**Probable conserved membrane protein (Rv3587c), Mycobacterium tuberculosis [O53572]**

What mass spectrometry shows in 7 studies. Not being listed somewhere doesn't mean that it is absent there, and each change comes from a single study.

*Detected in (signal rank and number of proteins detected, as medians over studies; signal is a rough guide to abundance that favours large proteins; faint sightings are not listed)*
* cultured cells [rank 1100 of 2100 (5 studies, 210 to 1400)]

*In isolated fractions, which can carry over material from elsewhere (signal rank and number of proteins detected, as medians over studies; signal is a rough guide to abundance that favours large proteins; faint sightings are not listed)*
* cultured cells, culture medium [rank 190 of 730 (1 study)]

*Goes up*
* Mycobacterium tuberculosis H37Ra cells grown in 7H9 medium with OADC | corramycin (0.125x MIC, 5 d) vs DMSO | 2.2× (n=4)
* culture filtrate of Mycobacterium tuberculosis clinical isolate S169 cultures | acid stress pH 4.5 vs pH 6.5 | 1.7× (n=3)

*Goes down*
* Mycobacterium tuberculosis H37Rv cultured in Middlebrook 7H9 broth | DETA/NO (20 h) vs untreated | 3.9× (n=3)
* cell lysate of Mycobacterium tuberculosis clinical isolate S169 cultures | acid stress pH 4.5 vs pH 6.5 | 4.5× (n=3)